== Calmodulin-regulated spectrin-associated protein 1 (CAMSAP1), Homo sapiens (entries 1 to 232 of 464) ==

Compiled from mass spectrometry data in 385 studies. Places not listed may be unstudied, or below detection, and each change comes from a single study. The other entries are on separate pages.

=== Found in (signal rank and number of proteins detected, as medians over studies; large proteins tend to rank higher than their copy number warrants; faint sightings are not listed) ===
LM2 cells; no. 600 of 7400 (1 study)
iPSC-derived neuronal cells; no. 650 of 7600 (1 study)
iPSC-derived neural cells; no. 850 of 8300 (1 study)
OV81.2 cells; no. 830 of 7200 (1 study)
RC-K8 cells; no. 940 of 7800 (1 study)
D283 Med cells; no. 1100 of 9600 (1 study)
renal proximal tubular epithelial cells; no. 1100 of 7500 (1 study)
renal proximal tubular epithelial cells (Homo sapiens with BK polyomavirus); no. 1100 of 7500 (1 study)
NCI-H929 cells; no. 1300 of 8500 (1 study)
prostate tumor orthograft (Homo sapiens with Mus musculus); no. 800 of 3100 (1 study)
prefrontal cortex; no. 1400 of 8500 (1 study)
kidney tubular epithelial cells; no. 1400 of 9200 (1 study)
GSC456 glioblastoma stem cells; no. 1300 of 7000 (1 study)
urothelial cells (Homo sapiens with BK polyomavirus); no. 1400 of 7500 (1 study)
urothelial cells; no. 1400 of 7500 (1 study)
embryoid bodies; no. 1400 of 7200 (1 study)
1321N1 cells; no. 1800 of 11000 (1 study)
K029A cells; no. 1400 of 6600 (1 study)
KBM-7 cells; no. 1600 of 7500 (1 study)
NALM-6 cells; no. 1800 of 8100 (1 study)
PEO1 cells; no. 1600 of 6300 (1 study)
induced neurons; no. 1700 of 6700 (4 studies, 710 to 3200)
skeletal muscle fibers; no. 1200 of 3200 (1 study)
LS180 cells; no. 2200 of 11000 (1 study)
fibroblasts (Homo sapiens with Murine respirovirus); no. 1800 of 7300 (1 study)
pluripotent stem cell-derived neurons; no. 1400 of 4100 (1 study)
BE(2)-C cells; no. 1900 of 7400 (1 study)
PSN1 cells; no. 2100 of 8900 (1 study)
cholangiocytes; no. 2000 of 7500 (1 study)
MEL202 R625G-DEG cells; no. 2100 of 7900 (1 study)
cortical organoids; no. 1800 of 5400 (2 studies, 1100 to 2400)
OV231 cells; no. 2100 of 7200 (1 study)
neural progenitor cells; no. 2100 of 7500 (2 studies, 1900 to 2400)
cancer cell lines; no. 2100 of 7300 (1 study)
oocytes; no. 1100 of 1900 (1 study)
myotubes; no. 1700 of 4800 (1 study)
lymphoma cell lines; no. 2400 of 9100 (1 study)
hippocampal graft (Homo sapiens with Mus musculus); no. 2200 of 7600 (1 study)
JJN-3 cells; no. 2400 of 8400 (1 study)
THP-1 macrophages; no. 1900 of 5500 (3 studies, 430 to 3800)
THP-1 macrophages (Homo sapiens with Vaccinia virus); no. 2200 of 7200 (1 study)
embryonic stem cells; no. 2500 of 9000 (3 studies, 1700 to 3600)
GP2d cells; no. 2100 of 6200 (1 study)
OVCAR-8 cells; no. 2200 of 6600 (1 study)
A549 cells (Homo sapiens with Simian adenovirus Y25 with Severe acute respiratory syndrome coronavirus 2); no. 2200 of 6400 (1 study)
HaCaT cells (Homo sapiens with Human alphaherpesvirus 1); no. 2100 of 5800 (1 study)
iPSC-derived cortical neurons; no. 2000 of 5500 (2 studies, 1300 to 2800)
MDA-MB-468 cells; no. 2500 of 8200 (2 studies, 2200 to 2800)
iPSC-derived neurons; no. 2300 of 6900 (5 studies, 2200 to 2800)
CHME3 cells; no. 1700 of 3800 (1 study)
THP-1 cells; no. 2200 of 6000 (6 studies, 1100 to 3900)
TIG-3 cells; no. 2300 of 6700 (1 study)
NCI-H1975 cells; no. 2600 of 7900 (1 study)
osteosarcoma cells; no. 2400 of 7100 (1 study)
ARPE-19 cells; no. 2600 of 8300 (1 study)
MFM223 and MDA-MB-231 cells; no. 2400 of 6900 (1 study)
germinal vesicle oocytes; no. 2300 of 6000 (1 study)
testis; no. 2200 of 5700 (1 study)
fibroblasts; no. 2600 of 7300 (3 studies, 1900 to 3900)
KCNR cells; no. 2800 of 8700 (1 study)
Merkel cell carcinoma xenograft tumor (Homo sapiens with Mus musculus); no. 3100 of 11000 (1 study)
foreskin fibroblasts; no. 2600 of 7200 (1 study)
LNCaP AI cells; no. 2500 of 6700 (1 study)
OCI-Ly1 cells; no. 2700 of 7900 (1 study)
HCCLM3 cells; no. 2300 of 5800 (1 study)
bone marrow mesenchymal stem cells; no. 2600 of 7100 (1 study)
osteoblasts; no. 2600 of 7100 (1 study)
MDA-MB-231-LM2 cells; no. 2300 of 5600 (1 study)
midbrain organoids; no. 2100 of 4400 (2 studies, 1100 to 3000)
HT-29 cells; no. 2900 of 8300 (4 studies, 840 to 5000)
NB1 cells; no. 2900 of 8300 (2 studies, 1200 to 4600)
white matter; no. 2700 of 6900 (1 study)
SH-SY5Y cells; no. 2800 of 7500 (12 studies, middle half 2100 to 3600)
cerebral cortex; no. 2200 of 4700 (2 studies, 2000 to 2400)
SK-MEL-147 cells; no. 2900 of 8000 (1 study)
HaCaT cells; no. 3000 of 8400 (3 studies, 2100 to 4900)
SUM159PT cells; no. 2600 of 6400 (3 studies, 2100 to 3900)
giant cell tumor of bone cells; no. 2700 of 7000 (1 study)
A375 cells; no. 2900 of 8000 (3 studies, 800 to 3500)
22Rv1 cells; no. 2600 of 6300 (2 studies, 2500 to 2700)
HEK293 Flp-In cells; no. 3000 of 8400 (1 study)
KM12L4a cells; no. 2500 of 5600 (1 study)
MAST109 cells; no. 3100 of 8700 (1 study)
Mast97 cells; no. 3100 of 8700 (1 study)
HFFF2 cells (Homo sapiens with Human betaherpesvirus 5); no. 2800 of 6800 (1 study)
iPSC-derived dopaminergic neurons; no. 3200 of 8800 (1 study)
cultured breast cell line; no. 2800 of 6900 (1 study)
cerebral organoids; no. 2900 of 7200 (4 studies, 1700 to 4200)
SK-OV-3 cells; no. 2100 of 3900 (1 study)
BLM cells; no. 3000 of 7700 (1 study)
NLF cells; no. 2000 of 3600 (1 study)
2-cell embryo; no. 2700 of 6100 (1 study)
OVCAR-3 cells; no. 3200 of 8700 (2 studies, 1500 to 5000)
premotor cortex; no. 2100 of 3700 (1 study)
ovarian clear cell carcinoma cells; no. 2700 of 6100 (1 study)
LX-2 cells; no. 3000 of 7300 (2 studies, 2900 to 3100)
medulloblastoma tumor; no. 3200 of 8300 (1 study)
BT-549 cells; no. 3000 of 7200 (2 studies, 1900 to 4000)
A549-ACE2 cells (Homo sapiens with Severe acute respiratory syndrome coronavirus 2); no. 2800 of 6300 (1 study)
NT2-D1 cells; no. 2400 of 4800 (1 study)
iPSC-derived retinal pigment epithelium; no. 3100 of 7600 (1 study)
pancreatic cancer cells; no. 3000 of 7000 (2 studies, 1700 to 4200)
induced pluripotent stem cells; no. 3100 of 7800 (9 studies, middle half 2400 to 4600)
AGS cells; no. 2900 of 6400 (2 studies, 2500 to 3200)
HFFF2 cells; no. 2900 of 6700 (1 study)
ovarian tumor; no. 3400 of 8900 (1 study)
BT-20 cells; no. 3200 of 8100 (1 study)
A549 cells (Homo sapiens with Influenza A virus); no. 3400 of 8600 (3 studies, 1900 to 3600)
monocytes; no. 2100 of 3400 (1 study)
DAOY cells; no. 3100 of 7000 (1 study)
MM.1S cells; no. 3100 of 7100 (2 studies, 2900 to 3300)
Flp-In T-REx 293 cells; no. 3400 of 8300 (1 study)
A549 cells (Homo sapiens with Influenza B virus); no. 2700 of 5300 (1 study)
hippocampus; no. 2400 of 4100 (2 studies)
NBL-S cells; no. 2300 of 3900 (1 study)
EA.hy926 cells; no. 3300 of 7900 (2 studies, 3100 to 3500)
A549-ACE2 cells; no. 3000 of 6300 (1 study)
A-498 cells; no. 3200 of 7400 (1 study)
mesenchymal stem cells; no. 3100 of 6900 (2 studies, 2700 to 3500)
bronchial epithelial cells (Homo sapiens with Severe acute respiratory syndrome-related coronavirus); no. 2800 of 5400 (1 study)
bronchial epithelial cells (Homo sapiens with Severe acute respiratory syndrome coronavirus 2); no. 2800 of 5400 (1 study)
SK-N-BE(2) cells (Homo sapiens with Human alphaherpesvirus 3); no. 2900 of 5600 (1 study)
HCT-15 cells; no. 2800 of 5400 (1 study)
Ishikawa cells; no. 3200 of 6800 (1 study)
SK-MEL-28 cells; no. 4000 of 11000 (1 study)
lentoid bodies; no. 3600 of 8700 (1 study)
mammary epithelial and breast cancer cell lines; no. 2500 of 4300 (1 study)
iPSC-derived astrocytes; no. 3200 of 6900 (2 studies, 1900 to 4600)
iPSC-derived astrocytes (Homo sapiens with JC polyomavirus); no. 3400 of 7600 (1 study)
bronchial epithelial cells; no. 2900 of 5500 (1 study)
MIA PaCa-2 cells; no. 3200 of 7000 (3 studies, 3200 to 3400)
fibroblasts (Homo sapiens with Human betaherpesvirus 5); no. 3200 of 6900 (1 study)
HEK293T cells (Homo sapiens with Severe acute respiratory syndrome coronavirus 2); no. 2800 of 5200 (1 study)
Huh7 cells; no. 4000 of 10000 (2 studies, 2700 to 5200)
monocyte-derived macrophages; no. 2800 of 5100 (2 studies, 2700 to 2900)
luminal progenitor cells; no. 3000 of 5800 (1 study)
OPM-2 cells; no. 3500 of 8100 (1 study)
SNU-C5 cells (Homo sapiens with Escherichia coli); no. 3800 of 9100 (1 study)
BeWo b30 cells; no. 2300 of 3400 (1 study)
T47D cells; no. 3100 of 6200 (2 studies, 2400 to 3900)
pancreatic neuroendocrine neoplasm; no. 3300 of 7000 (1 study)
hTERT RPE-1 cells; no. 3500 of 7800 (2 studies, 1400 to 5600)
neural stem cells; no. 3700 of 8400 (2 studies, 3400 to 4000)
SNU-C5 cells; no. 3600 of 8000 (1 study)
HFFF-TERT fibroblasts (Homo sapiens with Human betaherpesvirus 5); no. 3400 of 7000 (2 studies, 2600 to 4100)
medulloblastoma; no. 3500 of 7700 (2 studies, 3200 to 3900)
MCF7 and T47D cells; no. 3500 of 7400 (1 study)
HD-MB03 cells; no. 2700 of 4300 (2 studies, 1800 to 3500)
SEM cells; no. 3600 of 8100 (1 study)
A2780 cells; no. 3500 of 7600 (2 studies, 2000 to 5100)
tumor; no. 3200 of 6200 (1 study)
SKM-1 cells; no. 3200 of 6000 (1 study)
SW620 cells; no. 3500 of 7300 (2 studies, 3300 to 3700)
HL-60 cells; no. 3100 of 5800 (2 studies, 2700 to 3500)
mesangial cells; no. 3400 of 6800 (1 study)
A673 cells; no. 3300 of 6300 (1 study)
HLE-B3 cells; no. 2800 of 4600 (1 study)
HFFF-TERT fibroblasts (Homo sapiens with human cytomegalovirus); no. 3100 of 5800 (1 study)
K562 cells; no. 3500 of 7200 (12 studies, middle half 2200 to 4000)
AC16 cells (Homo sapiens with Severe acute respiratory syndrome coronavirus 2); no. 2800 of 4400 (1 study)
Ewing sarcoma cells; no. 3600 of 7300 (1 study)
esophagus; no. 3200 of 6000 (1 study)
SW1463 cells; no. 3900 of 8600 (1 study)
HCT116 cells; no. 3400 of 6700 (15 studies, middle half 2700 to 4000)
SCC13 cells; no. 2800 of 4400 (1 study)
Calu-3 cells (Homo sapiens with Severe acute respiratory syndrome coronavirus 2); no. 3700 of 7500 (2 studies, 2500 to 4800)
HT-1080 cells; no. 3900 of 8500 (2 studies, 3600 to 4300)
SK-BR-3 cells; no. 3200 of 5600 (1 study)
VCaP cells; no. 3400 of 6300 (2 studies, 3000 to 3800)
H1299 cells; no. 3700 of 7500 (2 studies, 3300 to 4100)
OECM-1 cells; no. 3500 of 6700 (1 study)
Jurkat cells; no. 3700 of 7500 (8 studies, middle half 3400 to 4800)
BT-474 cells; no. 3800 of 7700 (2 studies, 2600 to 5000)
ME-1 cells; no. 3300 of 5800 (1 study)
HEK293T cells; no. 3700 of 7400 (15 studies, middle half 3100 to 4700)
adrenal gland; no. 3500 of 6300 (1 study)
Mono-Mac-6 cells; no. 3400 of 6000 (1 study)
MDA-MB-231 cells; no. 3600 of 6500 (12 studies, middle half 2800 to 4300)
LP-1 cells; no. 4000 of 8100 (1 study)
Kasumi-1 cells; no. 3200 of 5200 (2 studies, 2800 to 3600)
MCF10A cells; no. 3800 of 7500 (2 studies, 2700 to 5000)
MCF7 cells; no. 3800 of 7100 (10 studies, middle half 2700 to 4100)
HK-2 cells (Homo sapiens with Severe acute respiratory syndrome coronavirus 2); no. 2900 of 4300 (1 study)
A549-hACE2 cells (Homo sapiens with Severe acute respiratory syndrome coronavirus 2); no. 3700 of 6700 (1 study)
MM6 cells; no. 3500 of 5900 (1 study)
HEK293A cells; no. 3000 of 4400 (1 study)
OCI-AML5 cells; no. 3500 of 5900 (1 study)
PL-21 cells; no. 3400 of 5700 (1 study)
A549 cells; no. 3900 of 7400 (16 studies, middle half 2900 to 4100)
HEK293 cells; no. 3800 of 7200 (19 studies, middle half 3400 to 4600)
SK-N-BE(2) cells; no. 3700 of 6600 (2 studies, 3100 to 4300)
SD-1 cells; no. 3500 of 5700 (1 study)
A549-hACE2 cells; no. 3800 of 6700 (1 study)
KM12SM cells; no. 3800 of 6700 (1 study)
hESC-derived organoids; no. 3900 of 7200 (1 study)
SKOV3-IP1 cells; no. 3700 of 6300 (1 study)
NCI-H2030 cells; no. 4100 of 7900 (1 study)
AML cells; no. 3600 of 6200 (2 studies, 3300 to 4000)
HPAC cells; no. 3600 of 6100 (1 study)
HUVEC-CS cells; no. 3600 of 5900 (1 study)
temporal cortex; no. 3200 of 4800 (2 studies, 3000 to 3500)
U-87 MG cells; no. 4100 of 7900 (2 studies, 3700 to 4600)
iPSC-derived myoblasts; no. 3600 of 5700 (1 study)
HAP1 cells; no. 4000 of 7200 (7 studies, 2500 to 6000)
SW480 cells; no. 4200 of 7900 (5 studies, 3300 to 5500)
Hs 578T cells; no. 3500 of 5500 (1 study)
LS1034 cells; no. 4200 of 7900 (1 study)
glioblastoma cells; no. 4400 of 8700 (2 studies, 4000 to 4900)
SK-N-SH cells (Homo sapiens with Severe acute respiratory syndrome coronavirus 2); no. 3200 of 4600 (1 study)
RKO cells; no. 4100 of 7300 (3 studies, 2200 to 4400)
brain organoids (Homo sapiens with Oropouche virus); no. 3500 of 5200 (1 study)
SIG-M5 cells; no. 3700 of 5800 (1 study)
CD34+ hematopoietic stem/progenitor cells; no. 4000 of 7000 (1 study)
melanoma cells; no. 4100 of 7400 (1 study)
entorhinal cortex; no. 3300 of 4800 (1 study)
EBC-1 cells; no. 4100 of 7100 (1 study)
neurons; no. 3700 of 5800 (1 study)
T24 cells; no. 4300 of 7700 (2 studies, 3100 to 5400)
Ramos cells; no. 4000 of 6800 (1 study)
LPS141 cells; no. 4400 of 8200 (1 study)
T-REx-293 cells; no. 4600 of 8900 (1 study)
retinal pigment epithelium; no. 4200 of 7100 (1 study)
fibroblasts (Homo sapiens with human cytomegalovirus); no. 4000 of 6600 (1 study)
U2OS cells; no. 4300 of 7500 (8 studies, middle half 3300 to 5100)
RS4;11 cells; no. 3800 of 5800 (1 study)
GAMG cells; no. 4100 of 7000 (2 studies, 3800 to 4500)
1BR3-hTERT cells; no. 4300 of 7400 (1 study)
ML-2 cells; no. 3800 of 5800 (1 study)
KG-1a cells; no. 3900 of 6000 (1 study)
NCI-H660 cells; no. 4900 of 9500 (1 study)
OCI-AML3 cells; no. 3900 of 6000 (1 study)
aortic smooth muscle cells; no. 3600 of 5300 (1 study)